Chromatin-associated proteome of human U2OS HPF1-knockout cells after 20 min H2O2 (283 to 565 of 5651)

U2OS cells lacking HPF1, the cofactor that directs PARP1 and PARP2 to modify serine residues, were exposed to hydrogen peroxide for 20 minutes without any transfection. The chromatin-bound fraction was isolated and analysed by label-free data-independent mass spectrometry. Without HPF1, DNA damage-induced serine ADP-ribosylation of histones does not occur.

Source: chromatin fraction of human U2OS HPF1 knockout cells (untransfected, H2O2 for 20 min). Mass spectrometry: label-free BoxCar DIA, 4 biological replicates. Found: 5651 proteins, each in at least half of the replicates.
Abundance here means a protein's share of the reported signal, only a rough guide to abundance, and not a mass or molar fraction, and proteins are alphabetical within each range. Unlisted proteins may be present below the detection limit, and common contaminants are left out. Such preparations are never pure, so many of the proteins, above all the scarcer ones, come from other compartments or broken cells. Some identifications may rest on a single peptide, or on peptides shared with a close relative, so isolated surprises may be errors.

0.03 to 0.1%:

| gene | description | known location |
| --- | --- | --- |
| ABLIM1 | Actin-binding LIM protein 1 | cytoplasm and cytoskeleton |
| ACADVL | Very long-chain specific acyl-CoA dehydrogenase, mitochondrial | mitochondrion |
| ACTBL2 | Beta-actin-like protein 2 | cytoplasm and cytoskeleton |
| ACTL6A | Actin-like protein 6A | nucleus |
| ACTR2 | Actin-related protein 2 | cytoplasm and cytoskeleton |
| ACTR3 | Actin-related protein 3 | cytoplasm and cytoskeleton |
| ALDH18A1 | Delta-1-pyrroline-5-carboxylate synthase | mitochondrion |
| ALDH2 | Aldehyde dehydrogenase, mitochondrial | mitochondrion |
| AP2B1 | AP-2 complex subunit beta | cell membrane and membrane |
| AP2S1 | AP-2 complex subunit sigma | cell membrane and membrane |
| API5 | Apoptosis inhibitor 5 | nucleus and cytoplasm |
| APMAP | Adipocyte plasma membrane-associated protein | membrane |
| ARGLU1 | Arginine and glutamate-rich protein 1 | nucleus and chromosome |
| ARPC2 | Actin-related protein 2/3 complex subunit 2 | cytoplasm and cytoskeleton |
| ATP1A1 | Sodium/potassium-transporting ATPase subunit alpha-1 | cell membrane and basolateral cell membrane |
| ATP5MG | ATP synthase F(0) complex subunit g, mitochondrial | mitochondrion |
| BAZ1B | Tyrosine-protein kinase BAZ1B | nucleus |
| BUB3 | Mitotic checkpoint protein BUB3 | nucleus and chromosome |
| BUD31 | Protein BUD31 homolog | nucleus |
| BYSL | Bystin | cytoplasm and nucleus |
| CALD1 | Caldesmon | cytoplasm and cytoskeleton |
| CALM1 | Calmodulin |  |
| CALU | Calumenin | endoplasmic reticulum and Golgi |
| CAPZB | F-actin-capping protein subunit beta | cytoplasm and cytoskeleton |
| CBFB | Core-binding factor subunit beta | nucleus |
| CBX1 | Chromobox protein homolog 1 | nucleus |
| CCDC86 | Coiled-coil domain-containing protein 86 | nucleus and chromosome |
| CCT2 | T-complex protein 1 subunit beta | cytoplasm |
| CCT4 | T-complex protein 1 subunit delta | cytoplasm and melanosome |
| CCT5 | T-complex protein 1 subunit epsilon | cytoplasm and cytoskeleton |
| CCT6B | T-complex protein 1 subunit zeta-2 | cytoplasm |
| CDK14/CDK1/CDK4/… | Cyclin-dependent kinase 14 | cell membrane and cytoplasm |
| CEBPZ | CCAAT/enhancer-binding protein zeta | nucleus |
| CFL2 | Cofilin-2 | nucleus and cytoplasm |
| CHD4 | Chromodomain-helicase-DNA-binding protein 4 | nucleus and cytoplasm |
| CIRBP | Cold-inducible RNA-binding protein | nucleus and nucleoplasm |
| CLTCL1/CLTC | Clathrin heavy chain 2 | cytoplasmic vesicle membrane and membrane |
| CNN3 | Calponin-3 |  |
| COQ6 | Ubiquinone biosynthesis monooxygenase COQ6, mitochondrial | mitochondrion and Golgi |
| COX4I1 | Cytochrome c oxidase subunit 4 isoform 1, mitochondrial | mitochondrion |
| COX5B | Cytochrome c oxidase subunit 5B, mitochondrial | mitochondrion |
| CPSF1 | Cleavage and polyadenylation specificity factor subunit 1 | nucleus and nucleoplasm |
| CPSF6 | Cleavage and polyadenylation specificity factor subunit 6 | nucleus and nucleoplasm |
| CRTAP | Cartilage-associated protein | secreted and extracellular space |
| CSTF3 | Cleavage stimulation factor subunit 3 | nucleus |
| CTNNBL1 | Beta-catenin-like protein 1 | nucleus and cytoplasm |
| CTNND1 | Catenin delta-1 | cell junction and adherens junction |
| CTTN | Src substrate cortactin | cytoplasm and cytoskeleton |
| DAZAP1 | DAZ-associated protein 1 | cytoplasm and nucleus |
| DDB1 | DNA damage-binding protein 1 | cytoplasm and nucleus |
| DDX1 | ATP-dependent RNA helicase DDX1 | nucleus and cytoplasm |
| DDX23 | Probable ATP-dependent RNA helicase DDX23 | nucleus and chromosome |
| DDX27 | Probable ATP-dependent RNA helicase DDX27 | nucleus and nucleolus |
| DEK | Protein DEK | nucleus |
| DNMT1 | DNA (cytosine-5)-methyltransferase 1 | nucleus |
| DSG2 | Desmoglein-2 | cell membrane and cell junction |
| EDF1 | Endothelial differentiation-related factor 1 | cytoplasm and nucleus |
| EEF1B2 | Elongation factor 1-beta |  |
| EFHD2 | EF-hand domain-containing protein D2 | membrane raft |
| EIF4A1/EIF4A2 | Eukaryotic initiation factor 4A-I | cytoplasm and perinuclear region |
| ENO1 | Alpha-enolase | cytoplasm and cell membrane |
| ERP44 | Endoplasmic reticulum resident protein 44 | endoplasmic reticulum |
| ETFB | Electron transfer flavoprotein subunit beta | mitochondrion |
| EWSR1 | RNA-binding protein EWS | nucleus and cytoplasm |
| EXOSC2 | Exosome complex component RRP4 | cytoplasm and nucleus |
| EXOSC6 | Exosome complex component MTR3 | cytoplasm and nucleus |
| EXOSC9 | Exosome complex component RRP45 | cytoplasm and nucleus |
| FDXR | NADPH:adrenodoxin oxidoreductase, mitochondrial | mitochondrion |
| FIP1L1 | Pre-mRNA 3'-end-processing factor FIP1 | nucleus |
| FLNC | Filamin-C | cytoplasm and membrane |
| FOSL2 | Fos-related antigen 2 | nucleus |
| FUBP3 | Far upstream element-binding protein 3 | nucleus |
| GLS | Glutaminase kidney isoform, mitochondrial | mitochondrion and cytoplasm |
| GLYR1 | Cytokine-like nuclear factor N-PAC | nucleus and chromosome |
| GNA12/GNA13 | Guanine nucleotide-binding protein subunit alpha-12 | cell membrane and lateral cell membrane |
| H2AC21 | Histone H2A type 2-B | nucleus and chromosome |
| HCFC1 | Host cell factor 1 | cytoplasm and nucleus |
| HEATR1 | HEAT repeat-containing protein 1 | nucleus and nucleolus |
| HMGN1 | Non-histone chromosomal protein HMG-14 | nucleus and cytoplasm |
| HMGN5 | High mobility group nucleosome-binding domain-containing protein 5 | nucleus |
| HP1BP3 | Heterochromatin protein 1-binding protein 3 | nucleus and chromosome |
| HSPA1A/HSPA1B | Heat shock 70 kDa protein 1A | cytoplasm and nucleus |
| HYOU1 | Hypoxia up-regulated protein 1 | endoplasmic reticulum |
| IK | Protein Red | nucleus and nucleoplasm |
| IMP4 | U3 small nucleolar ribonucleoprotein protein IMP4 | nucleus and nucleolus |
| ITGB1 | Integrin beta-1 | cell membrane and cell projection |
| JUN/JUND | Transcription factor Jun | nucleus |
| KPNB1 | Importin subunit beta-1 | cytoplasm and nucleus |
| KRR1 | KRR1 small subunit processome component homolog | nucleus and nucleolus |
| LAMP1 | Lysosome-associated membrane glycoprotein 1 | lysosome and endosome membrane |
| LIMA1 | LIM domain and actin-binding protein 1 | cytoplasm and cell junction |
| LSM3 | U6 snRNA-associated Sm-like protein LSm3 | nucleus |
| LSM4 | U6 snRNA-associated Sm-like protein LSm4 | nucleus |
| MAGEA1/MAGEA4/MAGEA10 | Melanoma-associated antigen 1 | cytoplasm and nucleus |
| MCM5 | DNA replication licensing factor MCM5 | nucleus and chromosome |
| MFAP1 | Microfibrillar-associated protein 1 | nucleus |
| MIF | Macrophage migration inhibitory factor | secreted and cytoplasm |
| MKI67 | Proliferation marker protein Ki-67 | chromosome and nucleus |
| MRPL12 | Large ribosomal subunit protein bL12m | mitochondrion |
| MTHFD2 | Bifunctional methylenetetrahydrofolate dehydrogenase/cyclohydrolase, mitochondrial | mitochondrion |
| MYH9 | Myosin-9 | cytoplasm and cytoskeleton |
| MYL12B/MYL12A | Myosin regulatory light chain 12B |  |
| MYL6B/MYL6 | Myosin light chain 6B |  |
| NCBP1 | Nuclear cap-binding protein subunit 1 | nucleus and cytoplasm |
| NCBP2 | Nuclear cap-binding protein subunit 2 | nucleus and cytoplasm |
| NCOA5 | Nuclear receptor coactivator 5 | nucleus |
| NOC2L | Nucleolar complex protein 2 homolog | nucleus and nucleoplasm |
| NOL6 | Nucleolar protein 6 | nucleus and nucleolus |
| NOL9 | Polynucleotide 5'-hydroxyl-kinase NOL9 | nucleus and nucleolus |
| NOLC1 | Nucleolar and coiled-body phosphoprotein 1 | nucleus and nucleolus |
| NOP16 | Nucleolar protein 16 | nucleus and nucleolus |
| NUP50 | Nuclear pore complex protein Nup50 | nucleus and nuclear pore complex |
| NUP54 | Nucleoporin p54 | nucleus and nuclear pore complex |
| NUP98 | Nuclear pore complex protein Nup98-Nup96 | nucleus and nuclear pore complex |
| NXF1 | Nuclear RNA export factor 1 | nucleus and nucleoplasm |
| OAT | Ornithine aminotransferase, mitochondrial | mitochondrion |
| P3H1 | Prolyl 3-hydroxylase 1 | endoplasmic reticulum and secreted |
| PA2G4 | Proliferation-associated protein 2G4 | cytoplasm and nucleus |
| PBRM1 | Protein polybromo-1 | nucleus |
| PCBP4/PCBP1/PCBP2 | Poly(rC)-binding protein 4 | cytoplasm |
| PDCD11 | Protein RRP5 homolog | nucleus and nucleolus |
| PDHB | Pyruvate dehydrogenase E1 component subunit beta, mitochondrial | mitochondrion |
| PDLIM4 | PDZ and LIM domain protein 4 | cytoplasm and cytoskeleton |
| PGAM5 | Serine/threonine-protein phosphatase PGAM5, mitochondrial | mitochondrion |
| PHB1 | Prohibitin 1 | mitochondrion and nucleus |
| PHB2 | Prohibitin-2 | mitochondrion and cytoplasm |
| PKM | Pyruvate kinase PKM | cytoplasm and nucleus |
| PLOD1 | Procollagen-lysine,2-oxoglutarate 5-dioxygenase 1 | rough endoplasmic reticulum membrane |
| PLOD3 | Multifunctional procollagen lysine hydroxylase and glycosyltransferase LH3 | rough endoplasmic reticulum and endoplasmic reticulum |
| PNPT1 | Polyribonucleotide nucleotidyltransferase 1, mitochondrial | cytoplasm and mitochondrion |
| POGZ | Pogo transposable element with ZNF domain | nucleus and chromosome |
| POLR2B | DNA-directed RNA polymerase II subunit RPB2 | nucleus |
| POLR2C | DNA-directed RNA polymerase II subunit RPB3 | nucleus |
| POLR2D | DNA-directed RNA polymerase II subunit RPB4 | nucleus |
| POLR2E | DNA-directed RNA polymerases I, II, and III subunit RPABC1 | nucleus and nucleolus |
| POLR2L | DNA-directed RNA polymerases I, II, and III subunit RPABC5 | nucleus and nucleolus |
| PPIH | Peptidyl-prolyl cis-trans isomerase H | nucleus and cytoplasm |
| PPP1CB | Serine/threonine-protein phosphatase PP1-beta catalytic subunit | cytoplasm and nucleus |
| PPP1CC/PPP1CA/PPP1CB | Serine/threonine-protein phosphatase PP1-gamma catalytic subunit | cytoplasm and nucleus |
| PPP1R18 | Phostensin | cytoplasm and cytoskeleton |
| PRDX2/PRDX1 | Peroxiredoxin-2 | cytoplasm |
| PRDX5 | Peroxiredoxin-5, mitochondrial | mitochondrion and cytoplasm |
| PRKCSH | Glucosidase 2 subunit beta | endoplasmic reticulum |
| PRPF38A | Pre-mRNA-splicing factor 38A | nucleus |
| PRPF40A | Pre-mRNA-processing factor 40 homolog A | nucleus |
| PRPF6 | Pre-mRNA-processing factor 6 | nucleus and nucleoplasm |
| PSAP | Prosaposin | lysosome and secreted |
| PSPC1 | Paraspeckle component 1 | nucleus and nucleolus |
| PTBP2 | Polypyrimidine tract-binding protein 2 | nucleus |
| PTBP3/PTBP1 | Polypyrimidine tract-binding protein 3 |  |
| PTGES3 | Prostaglandin E synthase 3 | cytoplasm |
| PYCR1/PYCR2 | Pyrroline-5-carboxylate reductase 1, mitochondrial | mitochondrion |
| RAB11A/RAB11B | Ras-related protein Rab-11A | cell membrane and endosome membrane |
| RACK1 | Small ribosomal subunit protein RACK1 | cell membrane and cytoplasm |
| RAD21 | Double-strand-break repair protein rad21 homolog | nucleus and chromosome |
| RAD23B | UV excision repair protein RAD23 homolog B | nucleus and cytoplasm |
| RAE1 | mRNA export factor RAE1 | cytoplasm and nucleus |
| RAP1B/RAP1A | Ras-related protein Rap-1b | cell membrane and cytoplasm |
| RBBP4/RBBP7 | Histone-binding protein RBBP4 | nucleus and chromosome |
| RBM22 | Pre-mRNA-splicing factor RBM22 | nucleus and cytoplasm |
| RBM6/RBM10 | RNA-binding protein 6 | nucleus |
| RHOA | Transforming protein RhoA | cell membrane and cytoplasm |
| RHOC/RHOA | Rho-related GTP-binding protein RhoC | cell membrane and cleavage furrow |
| RHOQ/CDC42/RAC1/… | Rho-related GTP-binding protein RhoQ | cytoplasm and cell membrane |
| RPL26/RPL26L1 | Large ribosomal subunit protein uL24 | cytoplasm |
| RPL27A | Large ribosomal subunit protein uL15 | cytoplasm |
| RPL29 | Large ribosomal subunit protein eL29 | cytoplasm |
| RPL3 | Large ribosomal subunit protein uL3 | nucleus and nucleolus |
| RPL30 | Large ribosomal subunit protein eL30 | cytoplasm |
| RPL35A | Large ribosomal subunit protein eL33 | cytoplasm |
| RPL4 | Large ribosomal subunit protein uL4 | cytoplasm |
| RPL5 | Large ribosomal subunit protein uL18 | cytoplasm and nucleus |
| RPL6 | Large ribosomal subunit protein eL6 | cytoplasm and cytosol |
| RPL8 | Large ribosomal subunit protein uL2 | cytoplasm |
| RPN1 | Dolichyl-diphosphooligosaccharide--protein glycosyltransferase subunit 1 | endoplasmic reticulum and melanosome |
| RPS12 | Small ribosomal subunit protein eS12 | cytoplasm and nucleus |
| RPS13 | Small ribosomal subunit protein uS15 | cytoplasm and nucleus |
| RPS14 | Small ribosomal subunit protein uS11 | cytoplasm and nucleus |
| RPS20 | Small ribosomal subunit protein uS10 | cytoplasm |
| RPS21 | Small ribosomal subunit protein eS21 | cytoplasm and cytosol |
| RPS28 | Small ribosomal subunit protein eS28 | cytoplasm and cytosol |
| RPS3 | Small ribosomal subunit protein uS3 | cytoplasm and nucleus |
| RPS3A | Small ribosomal subunit protein eS1 | cytoplasm and nucleus |
| RPS4X | Small ribosomal subunit protein eS4, X isoform | cytoplasm and nucleus |
| RPS5 | Small ribosomal subunit protein uS7 | cytoplasm and nucleus |
| RPS6 | Small ribosomal subunit protein eS6 | cytoplasm and nucleus |
| RPS8 | Small ribosomal subunit protein eS8 | cytoplasm and membrane |
| RPS9 | Small ribosomal subunit protein uS4 | cytoplasm and nucleus |
| RPSA | Small ribosomal subunit protein uS2 | cell membrane and cytoplasm |
| RRP9 | U3 small nucleolar RNA-interacting protein 2 | nucleus and nucleolus |
| RRS1 | Ribosome biogenesis regulatory protein homolog | nucleus and nucleolus |
| RUVBL1 | RuvB-like 1 | nucleus and nucleoplasm |
| RUVBL2 | RuvB-like 2 | nucleus and nucleoplasm |
| SEPTIN7 | Septin-7 | cytoplasm and chromosome |
| SF3A2 | Splicing factor 3A subunit 2 | nucleus |
| SF3B4 | Splicing factor 3B subunit 4 | nucleus |
| SH3BGRL3 | SH3 domain-binding glutamic acid-rich-like protein 3 | cytoplasm and cytosol |
| SLC25A3 | Solute carrier family 25 member 3 | mitochondrion |
| SLTM | SAFB-like transcription modulator | nucleus |
| SMARCA1 | SWI/SNF-related matrix-associated actin-dependent regulator of chromatin subfamily A member 1 | nucleus and chromosome |
| SMARCA2/SMARCA4 | SWI/SNF-related matrix-associated actin-dependent regulator of chromatin subfamily A member 2 | nucleus |
| SMARCB1 | SWI/SNF-related matrix-associated actin-dependent regulator of chromatin subfamily B member 1 | nucleus |
| SMARCC1 | SWI/SNF complex subunit SMARCC1 | nucleus and cytoplasm |
| SMARCC2/SMARCC1 | SWI/SNF complex subunit SMARCC2 | nucleus |
| SMARCE1 | SWI/SNF-related matrix-associated actin-dependent regulator of chromatin subfamily E member 1 | nucleus |
| SMC3 | Structural maintenance of chromosomes protein 3 | nucleus and chromosome |
| SND1 | Staphylococcal nuclease domain-containing protein 1 | cytoplasm and nucleus |
| SNRPD3 | Small nuclear ribonucleoprotein Sm D3 | cytoplasm and cytosol |
| SNRPGP15/SNRPG | Putative small nuclear ribonucleoprotein G-like protein 15 | nucleus |
| SPTB/SPTBN1 | Spectrin beta chain, erythrocytic | cytoplasm and cytoskeleton |
| SRP9 | Signal recognition particle 9 kDa protein | cytoplasm |
| SRRT | Serrate RNA effector molecule homolog | nucleus and nucleoplasm |
| SRSF10 | Serine/arginine-rich splicing factor 10 | nucleus and cytoplasm |
| SRSF11 | Serine/arginine-rich splicing factor 11 | nucleus |
| SUPT6H | Transcription elongation factor SPT6 | nucleus |
| SURF4 | Surfeit locus protein 4 | endoplasmic reticulum and Golgi |
| TAGLN2 | Transgelin-2 |  |
| TBL3 | Transducin beta-like protein 3 | nucleus and nucleolus |
| TCERG1 | Transcription elongation regulator 1 | nucleus |
| TCOF1 | Treacle protein | nucleus and nucleolus |
| TIMM8A | Mitochondrial import inner membrane translocase subunit Tim8 A | mitochondrion |
| TMOD1/TMOD3 | Tropomodulin-1 | cytoplasm and cytoskeleton |
| TMOD3 | Tropomodulin-3 | cytoplasm and cytoskeleton |
| TMPO | Lamina-associated polypeptide 2, isoform alpha | nucleus and chromosome |
| TMX1 | Thioredoxin-related transmembrane protein 1 | endoplasmic reticulum and mitochondrion |
| TP53BP1 | TP53-binding protein 1 | nucleus and chromosome |
| TPM2/TPM4 | Tropomyosin beta chain | cytoplasm and cytoskeleton |
| TPR | Nucleoprotein TPR | nucleus and nuclear pore complex |
| TPX2 | Targeting protein for Xklp2 | nucleus and cytoplasm |
| TRA2A | Transformer-2 protein homolog alpha | nucleus |
| TRA2B | Transformer-2 protein homolog beta | nucleus |
| TRAP1 | Heat shock protein 75 kDa, mitochondrial | mitochondrion |
| TUBA4A/TUBA1C | Tubulin alpha-4A chain | cytoplasm and cytoskeleton |
| TXNDC12 | Thioredoxin domain-containing protein 12 | endoplasmic reticulum |
| TXNDC5 | Thioredoxin domain-containing protein 5 | endoplasmic reticulum |
| U2SURP | U2 snRNP-associated SURP motif-containing protein | nucleus |
| UBTF | Nucleolar transcription factor 1 | nucleus and nucleolus |
| UTP18 | U3 small nucleolar RNA-associated protein 18 homolog | nucleus and nucleolus |
| UTP4 | U3 small nucleolar RNA-associated protein 4 homolog | nucleus and nucleolus |
| VAPA | Vesicle-associated membrane protein-associated protein A | endoplasmic reticulum and cell membrane |
| VCL | Vinculin | cell membrane and cell junction |
| VIM | Vimentin | cytoplasm and cytoskeleton |
| WBP11 | WW domain-binding protein 11 | nucleus and cytoplasm |
| WDR18 | WD repeat-containing protein 18 | nucleus and nucleolus |
| WDR36 | WD repeat-containing protein 36 | nucleus and nucleolus |
| WDR43 | WD repeat-containing protein 43 | nucleus and nucleolus |
| XIRP1 | Xin actin-binding repeat-containing protein 1 | cell junction and adherens junction |
| XRN2 | 5'-3' exoribonuclease 2 | nucleus and nucleolus |
| ZC3H11A | Zinc finger CCCH domain-containing protein 11A | nucleus |
| ZNF185 | Zinc finger protein 185 | cytoplasm and cytoskeleton |

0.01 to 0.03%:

| gene | description | known location |
| --- | --- | --- |
| ACO2 | Aconitate hydratase, mitochondrial | mitochondrion |
| CHERP | Calcium homeostasis endoplasmic reticulum protein | cytoplasm and perinuclear region |
| CPSF2 | Cleavage and polyadenylation specificity factor subunit 2 | nucleus |
| CPSF7 | Cleavage and polyadenylation specificity factor subunit 7 | nucleus and cytoplasm |
| DNAJB11 | DnaJ homolog subfamily B member 11 | endoplasmic reticulum |
| DNMT3B/DNMT3A | DNA (cytosine-5)-methyltransferase 3B | nucleus |
| EEF1A1/EEF1A1P5 | Elongation factor 1-alpha 1 | cytoplasm and nucleus |
| GNB1/GNB2/GNB4 | Guanine nucleotide-binding protein G(I)/G(S)/G(T) subunit beta-1 |  |
| MYO1C | Unconventional myosin-Ic | cytoplasm and nucleus |
| PAK1IP1 | p21-activated protein kinase-interacting protein 1 | nucleus and nucleolus |
| PPIL1 | Peptidyl-prolyl cis-trans isomerase-like 1 | nucleus |
| PUM3 | Pumilio homolog 3 | nucleus and nucleolus |
| RBM10 | RNA-binding protein 10 | nucleus |
| RCC2 | Protein RCC2 | nucleus and nucleolus |
| RCN1 | Reticulocalbin-1 | endoplasmic reticulum |
| RPL23 | Large ribosomal subunit protein uL14 | cytoplasm |
| RPL38 | Large ribosomal subunit protein eL38 | cytoplasm |
| RPS2 | Small ribosomal subunit protein uS5 | cytoplasm and nucleus |
| RSF1 | Remodeling and spacing factor 1 | nucleus |
| RTCB | RNA-splicing ligase RtcB homolog | nucleus and cytoplasm |
| SCP2 | Sterol carrier protein 2 | peroxisome and cytoplasm |
| SMARCA4 | SWI/SNF-related matrix-associated actin-dependent regulator of chromatin subfamily A member 4 | nucleus |
| SNW1 | SNW domain-containing protein 1 | nucleus |
| SUB1 | Activated RNA polymerase II transcriptional coactivator p15 | nucleus |
| SUMO1 | Small ubiquitin-related modifier 1 | nucleus and cytoplasm |
| SUMO3/SUMO2 | Small ubiquitin-related modifier 3 | cytoplasm and nucleus |
| SUPT5H | Transcription elongation factor SPT5 | nucleus |
| TIAL1 | Nucleolysin TIAR | nucleus and cytoplasm |
| UHRF1 | E3 ubiquitin-protein ligase UHRF1 | nucleus |
| USP39 | Ubiquitin carboxyl-terminal hydrolase 39 | nucleus |
| XAB2 | Pre-mRNA-splicing factor SYF1 | nucleus |
| YLPM1 | YLP motif-containing protein 1 | nucleus |
| ZNF638 | Zinc finger protein 638 | nucleus |